# Cupriavidus necator H16_A3298 – ABC transporter substrate-binding protein

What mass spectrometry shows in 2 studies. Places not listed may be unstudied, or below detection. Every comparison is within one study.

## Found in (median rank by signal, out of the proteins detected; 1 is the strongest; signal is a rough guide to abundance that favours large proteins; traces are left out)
cultured cells: rank 120 of 3100 (2 studies, 110 to 130)

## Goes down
dilution rate 0.25 per h vs 0.05 per h, both fructose-limited [Cupriavidus necator H16 cells from substrate-limited chemostats]: 2.5× (n=4)
dilution rate 0.25 per h vs 0.05 per h, both formate-limited [Cupriavidus necator H16 cells from substrate-limited chemostats]: 4.3× (n=4)